== Bos taurus SQOR – Pyr_redox_2 domain-containing protein [F1MKF8] ==

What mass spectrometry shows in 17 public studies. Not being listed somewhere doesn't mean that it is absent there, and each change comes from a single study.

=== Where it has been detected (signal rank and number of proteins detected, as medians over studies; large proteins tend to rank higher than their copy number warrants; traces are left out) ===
• rumen epithelium; rank 120 of 3000 (1 study)
• embryo; rank 200 of 1700 (1 study)
• 4-6 cell embryo; rank 280 of 1600 (1 study)
• sperm; rank 290 of 1700 (3 studies, 140 to 430)
• 8-12 cell embryo; rank 290 of 1600 (1 study)
• milk somatic cells; rank 420 of 1500 (1 study)
• granulosa cells; rank 830 of 4100 (1 study)
• kidney; rank 1100 of 5200 (1 study)
• arcuate nucleus; rank 1100 of 4300 (1 study)
• blastocyst; rank 850 of 2200 (2 studies, 480 to 1200)
• myoblasts; rank 1600 of 4800 (1 study)
• submandibular gland; rank 2100 of 3100 (1 study)

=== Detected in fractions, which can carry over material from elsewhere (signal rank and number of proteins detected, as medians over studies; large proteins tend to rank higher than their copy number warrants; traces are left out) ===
• lens cortex, insoluble fraction; rank 280 of 1200 (1 study)
• heart, mitochondria; rank 530 of 3500 (1 study)
• liver, membranes; rank 300 of 1000 (1 study)

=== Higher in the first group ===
• estrous cycle day 8-12 vs day 5-7 [corpus luteum of German Fleckvieh dairy cows]: 2.7× (n=8)
• pregnancy month 1-2 vs estrous cycle day 8-12 [corpus luteum of German Fleckvieh dairy cows]: 2.9× (n=8)
• conventional differentiation medium vs undifferentiated myoblasts in myoblast medium [primary bovine myoblast lines derived from skeletal muscle and expanded in culture]: 1.8× (n=2)

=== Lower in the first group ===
• blastocyst vs 8-12 cell stage [pools of 4 in vivo-developed embryos from Holstein donor cows]: 3.4× (n=4)

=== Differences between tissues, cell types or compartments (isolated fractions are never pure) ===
• outer cortex region 1 vs outer cortex region 2 [insoluble fraction of lens cortex fiber cells from bovine lenses]: 20× lower (n=4)